**Alpha/beta hydrolase (PA2927) in Pseudomonas aeruginosa**

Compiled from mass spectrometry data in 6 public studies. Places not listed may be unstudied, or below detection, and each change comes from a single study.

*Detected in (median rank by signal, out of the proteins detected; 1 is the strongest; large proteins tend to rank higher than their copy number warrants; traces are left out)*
cultured cells (Pseudomonas aeruginosa with Pseudomonas phage phiKZ) [no. 490 of 2700 (1 study)]
cultured cells [no. 1500 of 2800 (4 studies, 1100 to 2000)]

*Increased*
Pseudomonas aeruginosa clinical isolate LESB58 grown in cation-adjusted Mueller-Hinton broth | carbenicillin (4 h) vs untreated 4 h control | 1.7x (n=4)

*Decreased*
Pseudomonas aeruginosa cultured in LB medium to early stationary phase | oxaborole-resistant mutant 10 vs wild type | 2.4x (n=4)
Pseudomonas aeruginosa cultured in LB medium to early stationary phase | oxaborole-resistant mutant 11 vs wild type | 2.1x (n=4)

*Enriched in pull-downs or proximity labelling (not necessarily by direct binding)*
streptavidin enrichments of D3 probe-labelled proteins from Pseudomonas aeruginosa PAO1 cells | 100 µM D3 probe enrichment vs DMSO | 2.7x (n=4)